FABP7 – Fatty acid binding protein 7, Macaca fascicularis [G7P392]

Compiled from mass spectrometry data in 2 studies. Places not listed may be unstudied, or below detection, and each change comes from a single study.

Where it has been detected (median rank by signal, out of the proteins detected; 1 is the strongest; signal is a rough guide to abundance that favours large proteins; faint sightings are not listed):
  spinal cord; #200 of 5200 (1 study)
  cerebral cortex; #520 of 5300 (1 study)

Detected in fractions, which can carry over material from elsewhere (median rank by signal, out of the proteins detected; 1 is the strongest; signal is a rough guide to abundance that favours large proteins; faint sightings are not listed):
  cerebral cortex, synaptosomes; #660 of 7900 (1 study)